== Rattus norvegicus Nsg2 – Neuronal vesicle trafficking-associated protein 2 ==

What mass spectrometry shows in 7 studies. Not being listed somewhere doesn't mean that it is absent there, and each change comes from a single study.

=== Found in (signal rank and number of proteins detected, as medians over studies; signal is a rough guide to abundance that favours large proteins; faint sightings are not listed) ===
cortical neurons  rank 2500 of 4700 (1 study)
cultured neuronal cells  rank 3600 of 6300 (1 study)
hippocampus  rank 4800 of 8000 (3 studies, 2100 to 4900)
INS-1E cells  rank 6400 of 10000 (1 study)

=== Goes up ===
1 day of differentiation vs undifferentiated myoblasts — membrane-enriched fraction of rat L6 myoblast cell line differentiated into myotubes — 1.6× (n=3)
3 days of differentiation vs undifferentiated myoblasts — membrane-enriched fraction of rat L6 myoblast cell line differentiated into myotubes — 2× (n=3)
7-day myotubes vs undifferentiated myoblasts — membrane-enriched fraction of rat L6 myoblast cell line differentiated into myotubes — 2× (n=3)

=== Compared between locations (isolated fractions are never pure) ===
membrane fraction vs total lysate — Rattus norvegicus INS-1E cells — 1.7× higher (n=3)